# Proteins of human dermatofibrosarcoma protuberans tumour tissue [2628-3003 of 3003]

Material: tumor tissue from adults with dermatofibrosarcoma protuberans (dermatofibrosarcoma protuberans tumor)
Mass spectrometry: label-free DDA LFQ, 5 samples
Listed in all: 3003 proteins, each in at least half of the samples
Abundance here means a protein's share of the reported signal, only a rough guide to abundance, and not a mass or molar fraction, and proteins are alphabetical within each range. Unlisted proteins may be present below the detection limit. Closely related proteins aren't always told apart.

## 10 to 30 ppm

| gene | name |
| --- | --- |
| APOOL | MICOS complex subunit MIC27 |
| CADM1 | Cell adhesion molecule 1 |
| CLEC14A | C-type lectin domain family 14 member A |
| CPB2 | Carboxypeptidase B2 |
| CPSF3 | Cleavage and polyadenylation specificity factor subunit 3 |
| DDHD2 | Triacylglycerol hydrolase DDHD2 |
| EMC8 | ER membrane protein complex subunit 8 |
| FAM20A | Pseudokinase FAM20A |
| FYCO1 | FYVE and coiled-coil domain-containing protein 1 |
| GNL3 | Guanine nucleotide-binding protein-like 3 |
| HMBS | Porphobilinogen deaminase |
| HS1BP3 | HCLS1-binding protein 3 |
| IGHV1-46 | Immunoglobulin heavy variable 1-46 |
| MAP2K4 | Dual specificity mitogen-activated protein kinase kinase 4 |
| MPDU1 | Mannose-P-dolichol utilization defect 1 protein |
| MXRA8 | Matrix remodeling-associated protein 8 |
| NMT1 | Glycylpeptide N-tetradecanoyltransferase 1 |
| PDE12 | 2',5'-phosphodiesterase 12 |
| PKN2 | Serine/threonine-protein kinase N2 |
| PPAT | Amidophosphoribosyltransferase |
| PRKAA1 | 5'-AMP-activated protein kinase catalytic subunit alpha-1 |
| PRKAR2B | cAMP-dependent protein kinase type II-beta regulatory subunit |
| RSF1 | Remodeling and spacing factor 1 |
| SLTM | SAFB-like transcription modulator |
| STAMBP | STAM-binding protein |
| TBC1D13 | TBC1 domain family member 13 |
| WIPF1 | WAS/WASL-interacting protein family member 1 |

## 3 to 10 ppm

| gene | description |
| --- | --- |
| AAK1 | AP2-associated protein kinase 1 |
| AASS | Alpha-aminoadipic semialdehyde synthase, mitochondrial |
| ABAT | 4-aminobutyrate aminotransferase, mitochondrial |
| ABCF2 | ATP-binding cassette sub-family F member 2 |
| ABCF3 | ATP-binding cassette sub-family F member 3 |
| ABHD11 | sn-1-specific diacylglycerol lipase ABHD11 |
| ABR | Active breakpoint cluster region-related protein |
| ACSL4 | Long-chain-fatty-acid--CoA ligase 4 |
| ADGRL2 | Adhesion G protein-coupled receptor L2 |
| ADRM1 | Proteasomal ubiquitin receptor ADRM1 |
| ADSS1 | Adenylosuccinate synthetase isozyme 1 |
| AFG2A | ATPase family gene 2 protein homolog A |
| AKAP8L | A-kinase anchor protein 8-like |
| ALDH5A1 | Succinate-semialdehyde dehydrogenase, mitochondrial |
| AMDHD2 | N-acetylglucosamine-6-phosphate deacetylase |
| ANKRD17 | Ankyrin repeat domain-containing protein 17 |
| ANKRD44 | Serine/threonine-protein phosphatase 6 regulatory ankyrin repeat subunit B |
| APAF1 | Apoptotic protease-activating factor 1 |
| ARHGEF2 | Rho guanine nucleotide exchange factor 2 |
| ARMC10 | Armadillo repeat-containing protein 10 |
| ARMCX3 | Armadillo repeat-containing X-linked protein 3 |
| ATAD1 | Outer mitochondrial transmembrane helix translocase |
| ATG4B | Cysteine protease ATG4B |
| ATM | Serine-protein kinase ATM |
| ATP2B1 | Plasma membrane calcium-transporting ATPase 1 |
| ATP6V1H | V-type proton ATPase subunit H |
| ATRN | Attractin |
| BBS1 | BBSome complex member BBS1 |
| BCKDHB | 2-oxoisovalerate dehydrogenase subunit beta, mitochondrial |
| BRIX1 | Ribosome biogenesis protein BRX1 homolog |
| BRK1 | Protein BRICK1 |
| BROX | BRO1 domain-containing protein BROX |
| C19orf25 | UPF0449 protein C19orf25 |
| C7 | Complement component C7 |
| CA2 | Carbonic anhydrase 2 |
| CAPN6 | Calpain-6 |
| CASP7 | Caspase-7 |
| CC2D1B | Coiled-coil and C2 domain-containing protein 1B |
| CCDC186 | Coiled-coil domain-containing protein 186 |
| CCDC8 | Coiled-coil domain-containing protein 8 |
| CD2BP2 | CD2 antigen cytoplasmic tail-binding protein 2 |
| CDC73 | Parafibromin |
| CDK4 | Cyclin-dependent kinase 4 |
| CDKN2AIP | CDKN2A-interacting protein |
| CERT1 | Ceramide transfer protein |
| CHLSN | Protein cholesin |
| CHMP7 | Charged multivesicular body protein 7 |
| CHRD | Chordin |
| CHTOP | Chromatin target of PRMT1 protein |
| CIAO2B | Cytosolic iron-sulfur assembly component 2B |
| CIAPIN1 | Anamorsin |
| CLASP1 | CLIP-associating protein 1 |
| CLMP | CXADR-like membrane protein |
| CNTN3 | Contactin-3 |
| COG6 | Conserved oligomeric Golgi complex subunit 6 |
| COIL | Coilin |
| COMMD1 | COMM domain-containing protein 1 |
| COMMD5 | COMM domain-containing protein 5 |
| COX7A2L | Cytochrome c oxidase subunit 7A2-like, mitochondrial |
| CPN2 | Carboxypeptidase N subunit 2 |
| CPSF2 | Cleavage and polyadenylation specificity factor subunit 2 |
| CPT2 | Carnitine O-palmitoyltransferase 2, mitochondrial |
| CPXM2 | Inactive carboxypeptidase-like protein X2 |
| CRACD | Capping protein-inhibiting regulator of actin dynamics |
| CROCC | Rootletin |
| CRYZL1 | Quinone oxidoreductase-like protein 1 |
| CSNK1A1/CSNK1A1L | Casein kinase I isoform alpha |
| CSTF3 | Cleavage stimulation factor subunit 3 |
| CTIF | CBP80/20-dependent translation initiation factor |
| CUL7 | Cullin-7 |
| CWC27 | Spliceosome-associated protein CWC27 homolog |
| DCAF8 | DDB1- and CUL4-associated factor 8 |
| DCLK2 | Serine/threonine-protein kinase DCLK2 |
| DCP1B | mRNA-decapping enzyme 1B |
| DDI2 | Protein DDI1 homolog 2 |
| DDX50 | ATP-dependent RNA helicase DDX50 |
| DENND10 | DENN domain-containing protein 10 |
| DENND4C | DENN domain-containing protein 4C |
| DERL2 | Derlin-2 |
| DHX30 | ATP-dependent RNA helicase DHX30 |
| DHX36 | ATP-dependent DNA/RNA helicase DHX36 |
| DNAJC11 | DnaJ homolog subfamily C member 11 |
| DNASE2 | Deoxyribonuclease-2-alpha |
| DPYD | Dihydropyrimidine dehydrogenase [NADP(+)] |
| DRG2 | Developmentally-regulated GTP-binding protein 2 |
| DTNA/DTNB | Dystrobrevin alpha |
| ECM2 | Extracellular matrix protein 2 |
| EFNB1 | Ephrin-B1 |
| EFR3A | Protein EFR3 homolog A |
| EGR2 | E3 SUMO-protein ligase EGR2 |
| EIF2B4 | Translation initiation factor eIF2B subunit delta |
| EIF4E | Eukaryotic translation initiation factor 4E |
| ELAVL2 | ELAV-like protein 2 |
| EMC2 | ER membrane protein complex subunit 2 |
| EMC7 | Endoplasmic reticulum membrane protein complex subunit 7 |
| EPN2 | Epsin-2 |
| EXOC1 | Exocyst complex component 1 |
| EXOC3L2 | Exocyst complex component 3-like protein 2 |
| EXOC6B | Exocyst complex component 6B |
| EXOSC7 | Exosome complex component RRP42 |
| F12 | Coagulation factor XII |
| FAM98A | Protein FAM98A |
| FAP | Prolyl endopeptidase FAP |
| FAS | Tumor necrosis factor receptor superfamily member 6 |
| FBXO7 | F-box only protein 7 |
| FCHO2 | F-BAR domain only protein 2 |
| FERMT3 | Fermitin family homolog 3 |
| FERRY3 | Ferry endosomal RAB5 effector complex subunit 3 |
| FGFR1 | Fibroblast growth factor receptor 1 |
| FHIP2A | FHF complex subunit HOOK interacting protein 2A |
| FIS1 | Mitochondrial fission 1 protein |
| FKBP14 | Peptidyl-prolyl cis-trans isomerase FKBP14 |
| FMNL2 | Formin-like protein 2 |
| FNBP1 | Formin-binding protein 1 |
| FOXK1 | Forkhead box protein K1 |
| FUCA2 | Plasma alpha-L-fucosidase |
| FUT11 | GDP-fucose protein O-fucosyltransferase 4 |
| GABPA | GA-binding protein alpha chain |
| GAMT | Guanidinoacetate N-methyltransferase |
| GANC | Neutral alpha-glucosidase C |
| GAPVD1 | GTPase-activating protein and VPS9 domain-containing protein 1 |
| GAREM1 | GRB2-associated and regulator of MAPK protein 1 |
| GASK1B | Golgi-associated kinase 1B |
| GEMIN5 | Gem-associated protein 5 |
| GFPT2 | Glutamine--fructose-6-phosphate aminotransferase [isomerizing] 2 |
| GGCX | Vitamin K-dependent gamma-carboxylase |
| GIGYF2 | GRB10-interacting GYF protein 2 |
| GIT1 | ARF GTPase-activating protein GIT1 |
| GMDS | GDP-mannose 4,6 dehydratase |
| GMPPB | Mannose-1-phosphate guanylyltransferase catalytic subunit beta |
| GNE | Bifunctional UDP-N-acetylglucosamine 2-epimerase/N-acetylmannosamine kinase |
| GOLM2 | Protein GOLM2 |
| GPHN | Gephyrin |
| GPKOW | G-patch domain and KOW motifs-containing protein |
| GPR89B/GPR89A | Golgi pH regulator B |
| GRIPAP1 | GRIP1-associated protein 1 |
| GSTA4 | Glutathione S-transferase A4 |
| GTPBP4 | GTP-binding protein 4 |
| HDHD5 | Haloacid dehalogenase-like hydrolase domain-containing 5 |
| HEATR5A | HEAT repeat-containing protein 5A |
| HEATR5B | HEAT repeat-containing protein 5B |
| HEATR6 | HEAT repeat-containing protein 6 |
| HEPH | Hephaestin |
| HINT3 | Adenosine 5'-monophosphoramidase HINT3 |
| HMCN1 | Hemicentin-1 |
| HMG20A | High mobility group protein 20A |
| HMGN5 | High mobility group nucleosome-binding domain-containing protein 5 |
| HSPBP1 | Hsp70-binding protein 1 |
| HYI | Putative hydroxypyruvate isomerase |
| IDH3G | Isocitrate dehydrogenase [NAD] subunit gamma, mitochondrial |
| IGF2R | Cation-independent mannose-6-phosphate receptor |
| IGFALS | Insulin-like growth factor-binding protein complex acid labile subunit |
| IGFBP3 | Insulin-like growth factor-binding protein 3 |
| INPP4A | Inositol polyphosphate-4-phosphatase type I A |
| INPPL1 | Phosphatidylinositol 3,4,5-trisphosphate 5-phosphatase 2 |
| INTS1 | Integrator complex subunit 1 |
| IQSEC1 | IQ motif and SEC7 domain-containing protein 1 |
| IRF2BPL | Probable E3 ubiquitin-protein ligase IRF2BPL |
| IRF9 | Interferon regulatory factor 9 |
| ITGB4 | Integrin beta-4 |
| IWS1 | Protein IWS1 homolog |
| JPT2 | Jupiter microtubule associated homolog 2 |
| KDM3B | Lysine-specific demethylase 3B |
| KIF13B | Kinesin-like protein KIF13B |
| KIF3B | Kinesin-like protein KIF3B |
| KLHL22 | Kelch-like protein 22 |
| KPNA2 | Importin subunit alpha-1 |
| KPNA3 | Importin subunit alpha-4 |
| L3HYPDH | Trans-3-hydroxy-L-proline dehydratase |
| LAGE3 | EKC/KEOPS complex subunit LAGE3 |
| LIMD1 | LIM domain-containing protein 1 |
| LIX1L | LIX1-like protein |
| LRRFIP1 | Leucine-rich repeat flightless-interacting protein 1 |
| LRSAM1 | E3 ubiquitin-protein ligase LRSAM1 |
| LUZP1 | Leucine zipper protein 1 |
| MAN2C1 | Alpha-mannosidase 2C1 |
| MAPK8IP3 | C-Jun-amino-terminal kinase-interacting protein 3 |
| MAZ | Myc-associated zinc finger protein |
| MBD3 | Methyl-CpG-binding domain protein 3 |
| MCM5 | DNA replication licensing factor MCM5 |
| MCM6 | DNA replication licensing factor MCM6 |
| MED15 | Mediator of RNA polymerase II transcription subunit 15 |
| MED4 | Mediator of RNA polymerase II transcription subunit 4 |
| MEST | Mesoderm-specific transcript homolog protein |
| MIA2 | Melanoma inhibitory activity protein 2 |
| MICOS13 | MICOS complex subunit MIC13 |
| MINPP1 | Multiple inositol polyphosphate phosphatase 1 |
| MON2 | Protein MON2 homolog |
| MRPS23 | Small ribosomal subunit protein mS23 |
| MTSS2 | Protein MTSS 2 |
| NAV1 | Neuron navigator 1 |
| NCOA7 | Nuclear receptor coactivator 7 |
| NCOR2 | Nuclear receptor corepressor 2 |
| NDUFA3 | NADH dehydrogenase [ubiquinone] 1 alpha subcomplex subunit 3 |
| NDUFB4 | NADH dehydrogenase [ubiquinone] 1 beta subcomplex subunit 4 |
| NDUFB7 | NADH dehydrogenase [ubiquinone] 1 beta subcomplex subunit 7 |
| NELFB | Negative elongation factor B |
| NFYC | Nuclear transcription factor Y subunit gamma |
| NHERF1 | Na(+)/H(+) exchange regulatory cofactor NHE-RF1 |
| NIPBL | Nipped-B-like protein |
| NLRX1 | NLR family member X1 |
| NOB1 | RNA-binding protein NOB1 |
| NOL3 | Nucleolar protein 3 |
| NTAN1 | Protein N-terminal asparagine amidohydrolase |
| NTPCR | Cancer-related nucleoside-triphosphatase |
| NUFIP2 | FMR1-interacting protein NUFIP2 |
| NUMBL | Numb-like protein |
| NUP35 | Nucleoporin NUP35 |
| NUP58 | Nucleoporin p58/p45 |
| OGT | UDP-N-acetylglucosamine--peptide N-acetylglucosaminyltransferase 110 kDa subunit |
| P3H3 | Prolyl 3-hydroxylase 3 |
| P4HA2 | Prolyl 4-hydroxylase subunit alpha-2 |
| PAK1 | Serine/threonine-protein kinase PAK 1 |
| PAPSS2 | Bifunctional 3'-phosphoadenosine 5'-phosphosulfate synthase 2 |
| PARP10 | Protein mono-ADP-ribosyltransferase PARP10 |
| PDCD11 | Protein RRP5 homolog |
| PDE6D | Retinal rod rhodopsin-sensitive cGMP 3',5'-cyclic phosphodiesterase subunit delta |
| PGAM5 | Serine/threonine-protein phosphatase PGAM5, mitochondrial |
| PIP5K1C | Phosphatidylinositol 4-phosphate 5-kinase type-1 gamma |
| PKD2 | Polycystin-2 |
| PLD3 | 5'-3' exonuclease PLD3 |
| PLPP3 | Phospholipid phosphatase 3 |
| POLR1C | DNA-directed RNA polymerases I and III subunit RPAC1 |
| POLR2D | DNA-directed RNA polymerase II subunit RPB4 |
| PPIH | Peptidyl-prolyl cis-trans isomerase H |
| PPIL4 | Peptidyl-prolyl cis-trans isomerase-like 4 |
| PPP1R10 | Serine/threonine-protein phosphatase 1 regulatory subunit 10 |
| PPP2R5E | Serine/threonine-protein phosphatase 2A 56 kDa regulatory subunit epsilon isoform |
| PPP3CB | Serine/threonine-protein phosphatase 2B catalytic subunit beta isoform |
| PPP4R2 | Serine/threonine-protein phosphatase 4 regulatory subunit 2 |
| PRMT2 | Protein arginine N-methyltransferase 2 |
| PRP4K | Serine/threonine-protein kinase PRP4 homolog |
| PRXL2B | Prostamide/prostaglandin F synthase |
| PSMG1 | Proteasome assembly chaperone 1 |
| PTBP3 | Polypyrimidine tract-binding protein 3 |
| PTCD3 | Small ribosomal subunit protein mS39 |
| PTPN1 | Tyrosine-protein phosphatase non-receptor type 1 |
| PTPRE | Receptor-type tyrosine-protein phosphatase epsilon |
| PYCR3 | Pyrroline-5-carboxylate reductase 3 |
| RAB13 | Ras-related protein Rab-13 |
| RAB21 | Ras-related protein Rab-21 |
| RABGGTA | Geranylgeranyl transferase type-2 subunit alpha |
| RBBP5 | Retinoblastoma-binding protein 5 |
| RBFOX2 | RNA binding protein fox-1 homolog 2 |
| RBSN | Rabenosyn-5 |
| RDH11 | Retinol dehydrogenase 11 |
| RELCH | RAB11-binding protein RELCH |
| REM1 | GTP-binding protein REM 1 |
| RFC5 | Replication factor C subunit 5 |
| RFTN2 | Raftlin-2 |
| RFX1 | MHC class II regulatory factor RFX1 |
| RIDA | 2-iminobutanoate/2-iminopropanoate deaminase |
| RIOX1 | Ribosomal oxygenase 1 |
| RIPK1 | Receptor-interacting serine/threonine-protein kinase 1 |
| RMDN1 | Regulator of microtubule dynamics protein 1 |
| RNF114 | E3 ubiquitin-protein ligase RNF114 |
| RNF20 | E3 ubiquitin-protein ligase BRE1A |
| RPAP3 | RNA polymerase II-associated protein 3 |
| RRAGA/RRAGB | Ras-related GTP-binding protein A |
| RSL1D1 | Ribosomal L1 domain-containing protein 1 |
| RTKN | Rhotekin |
| RWDD1 | RWD domain-containing protein 1 |
| S100A8 | Protein S100-A8 |
| SCAF4 | SR-related and CTD-associated factor 4 |
| SCRN3 | Secernin-3 |
| SCYL2 | SCY1-like protein 2 |
| SELENOP | Selenoprotein P |
| SERPINA5 | Plasma serine protease inhibitor |
| SESTD1 | SEC14 domain and spectrin repeat-containing protein 1 |
| SGCB | Beta-sarcoglycan |
| SLC12A2 | Solute carrier family 12 member 2 |
| SLC16A1 | Monocarboxylate transporter 1 |
| SLC44A1 | Choline transporter-like protein 1 |
| SLIT2 | Slit homolog 2 protein |
| SMAD5/SMAD1 | Mothers against decapentaplegic homolog 5 |
| SMUG1 | Single-strand selective monofunctional uracil DNA glycosylase |
| SORBS1 | Sorbin and SH3 domain-containing protein 1 |
| SPAG7 | Sperm-associated antigen 7 |
| SRBD1 | S1 RNA-binding domain-containing protein 1 |
| SRGAP1 | SLIT-ROBO Rho GTPase-activating protein 1 |
| SRPK2 | SRSF protein kinase 2 |
| STING1 | Stimulator of interferon genes protein |
| STRN4 | Striatin-4 |
| STX5 | Syntaxin-5 |
| TBC1D17 | TBC1 domain family member 17 |
| TBC1D24 | TBC1 domain family member 24 |
| TBK1 | Serine/threonine-protein kinase TBK1 |
| TECR | Very-long-chain enoyl-CoA reductase |
| TERF2IP | Telomeric repeat-binding factor 2-interacting protein 1 |
| TGFBR3 | Transforming growth factor beta receptor type 3 |
| THOC6 | THO complex subunit 6 |
| TIMM44 | Mitochondrial import inner membrane translocase subunit TIM44 |
| TLE3 | Transducin-like enhancer protein 3 |
| TMCO1 | Calcium load-activated calcium channel |
| TMEM126A | Transmembrane protein 126A |
| TMEM214 | Transmembrane protein 214 |
| TMEM33 | Transmembrane protein 33 |
| TOR1A | Torsin-1A |
| TPMT | Thiopurine S-methyltransferase |
| TRIM16 | Tripartite motif-containing protein 16 |
| TRIM22 | E3 ubiquitin-protein ligase TRIM22 |
| TRIM26 | Tripartite motif-containing protein 26 |
| TRIP12 | E3 ubiquitin-protein ligase TRIP12 |
| TRMT2A | tRNA (uracil-5-)-methyltransferase homolog A |
| TSC2 | Tuberin |
| TXNIP | Thioredoxin-interacting protein |
| TXNRD2 | Thioredoxin reductase 2, mitochondrial |
| UAP1L1 | UDP-N-acetylhexosamine pyrophosphorylase-like protein 1 |
| UBAC1 | Ubiquitin-associated domain-containing protein 1 |
| UBE2E3/UBE2E2 | Ubiquitin-conjugating enzyme E2 E3 |
| UBE2F | NEDD8-conjugating enzyme UBE2F |
| UBE3C | Ubiquitin-protein ligase E3C |
| UBL4A | Ubiquitin-like protein 4A |
| UBR5 | E3 ubiquitin-protein ligase UBR5 |
| UGGT2 | UDP-glucose:glycoprotein glucosyltransferase 2 |
| URI1 | Unconventional prefoldin RPB5 interactor 1 |
| USP10 | Ubiquitin carboxyl-terminal hydrolase 10 |
| VAT1L | Synaptic vesicle membrane protein VAT-1 homolog-like |
| VPS36 | Vacuolar protein-sorting-associated protein 36 |
| VPS37A | Vacuolar protein sorting-associated protein 37A |
| VPS39 | Vam6/Vps39-like protein |
| VPS41 | Vacuolar protein sorting-associated protein 41 homolog |
| VWA5A | von Willebrand factor A domain-containing protein 5A |
| WAPL | Wings apart-like protein homolog |
| WDR37 | WD repeat-containing protein 37 |
| WDR81 | WD repeat-containing protein 81 |
| XAB2 | Pre-mRNA-splicing factor SYF1 |
| YIF1A | Protein YIF1A |
| YTHDF3/YTHDF1 | YTH domain-containing family protein 3 |
| ZC3H7B | Zinc finger CCCH domain-containing protein 7B |
| ZFPL1 | Zinc finger protein-like 1 |
| ZMYM3 | Zinc finger MYM-type protein 3 |
| ZNF316 | Zinc finger protein 316 |
| ZNF428 | Zinc finger protein 428 |
| ZNF512 | Zinc finger protein 512 |
| ZYG11B | Protein zyg-11 homolog B |
| ZZEF1 | Zinc finger ZZ-type and EF-hand domain-containing protein 1 |

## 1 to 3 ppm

| symbol | protein |
| --- | --- |
| ARHGEF40 | Rho guanine nucleotide exchange factor 40 |
| ARMH3 | Armadillo-like helical domain-containing protein 3 |
| CHST2 | Carbohydrate sulfotransferase 2 |
| JAK1 | Tyrosine-protein kinase JAK1 |
| LRCH3 | DISP complex protein LRCH3 |
| MOCS2 | Molybdopterin synthase catalytic subunit |
| MRPS35 | Small ribosomal subunit protein mS35 |
| SNX8 | Sorting nexin-8 |
| TRIM2 | Tripartite motif-containing protein 2 |
| TTC28 | Tetratricopeptide repeat protein 28 |
| USP46 | Ubiquitin carboxyl-terminal hydrolase 46 |
| VCPIP1 | Deubiquitinating protein VCPIP1 |